# CBR4 3-ketoacyl-[acyl-carrier-protein] reductase beta subunit, Sus scrofa

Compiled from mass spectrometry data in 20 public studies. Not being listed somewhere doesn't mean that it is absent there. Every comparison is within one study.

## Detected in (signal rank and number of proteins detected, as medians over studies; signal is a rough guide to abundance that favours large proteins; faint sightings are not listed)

left ventricle  no. 630 of 5000 (1 study)
right ventricle  no. 680 of 5000 (1 study)
heart  no. 480 of 1400 (1 study)
left atrium  no. 980 of 5200 (1 study)
right atrium  no. 1100 of 5200 (1 study)
sperm  no. 710 of 1700 (1 study)
heart left ventricle  no. 1100 of 3500 (1 study)
granulosa cells  no. 1200 of 3700 (2 studies, 1000 to 1300)
liver  no. 1300 of 3700 (2 studies, 980 to 1600)
kidney  no. 1200 of 3300 (1 study)
heart  no. 1300 of 2400 (1 study)
sperm  no. 1100 of 1800 (1 study)
caudate nucleus  no. 2000 of 5100 (1 study)
pituitary gland  no. 2800 of 6400 (1 study)
cerebral cortex  no. 2400 of 4600 (1 study)
endometrium  no. 2600 of 5100 (1 study)
longissimus dorsi muscle  no. 2800 of 5100 (1 study)
pancreatic ductal organoids  no. 4000 of 8300 (1 study)
pancreas  no. 3500 of 6500 (2 studies, 3200 to 3900)
anterior pituitary cells  no. 3500 of 6400 (1 study)

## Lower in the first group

6 months vs 0 months old, small-body Lijiang pigs — longissimus dorsi muscle of small-body Lijiang pigs — 1.9-fold (n=3)
Duchenne muscular dystrophy model (DMD exon 52 deletion) vs wild type — skeletal muscle (tibialis cranialis) of 3.5-month-old pigs — 2.2-fold (n=3)